Title: LOC101265735 – transketolase, Solanum lycopersicum

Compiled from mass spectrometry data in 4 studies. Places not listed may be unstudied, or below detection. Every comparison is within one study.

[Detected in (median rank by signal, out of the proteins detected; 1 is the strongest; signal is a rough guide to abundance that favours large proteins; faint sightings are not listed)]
- stamen  rank 44 of 2100 (1 study)
- leaf  rank 920 of 2100 (1 study)

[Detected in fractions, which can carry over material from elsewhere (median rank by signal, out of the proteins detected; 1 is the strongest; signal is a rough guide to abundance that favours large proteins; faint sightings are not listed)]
- phloem exudate  rank 140 of 1900 (1 study)
- leaf, apoplast  rank 110 of 520 (1 study)